Alpha-1-antiproteinase 2 (P38029) in Equus caballus

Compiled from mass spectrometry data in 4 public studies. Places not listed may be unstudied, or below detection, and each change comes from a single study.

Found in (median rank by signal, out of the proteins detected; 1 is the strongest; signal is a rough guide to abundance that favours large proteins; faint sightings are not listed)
* right atrium: rank 150 of 3000 (1 study)
* left atrium: rank 170 of 3100 (1 study)
* common digital extensor tendon: rank 220 of 3800 (1 study)
* deep digital flexor tendon: rank 310 of 3900 (1 study)
* superficial digital flexor tendon: rank 380 of 4600 (1 study)
* left ventricle: rank 300 of 2700 (1 study)
* endometrium: rank 380 of 2000 (1 study)

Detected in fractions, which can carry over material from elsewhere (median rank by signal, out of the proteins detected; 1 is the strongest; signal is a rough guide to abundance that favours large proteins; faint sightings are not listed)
* blood plasma, depleted of abundant proteins: rank 21 of 930 (1 study)

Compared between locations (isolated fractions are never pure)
* Equus caballus | superficial digital flexor tendon vs common digital extensor tendon | 1.6x lower (n=19)